T-complex protein 1 subunit delta (CTHT_0054460), Chaetomium thermophilum

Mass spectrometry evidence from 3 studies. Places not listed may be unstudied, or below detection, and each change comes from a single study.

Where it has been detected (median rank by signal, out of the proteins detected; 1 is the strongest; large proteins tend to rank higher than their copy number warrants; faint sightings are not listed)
mycelium | no. 230 of 3700 (1 study)
cultured cells | no. 480 of 5000 (1 study)

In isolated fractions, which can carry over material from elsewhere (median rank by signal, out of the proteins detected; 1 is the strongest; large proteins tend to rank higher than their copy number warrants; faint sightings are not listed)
cultured cells, high-molecular-weight SEC fractions | no. 94 of 3000 (1 study)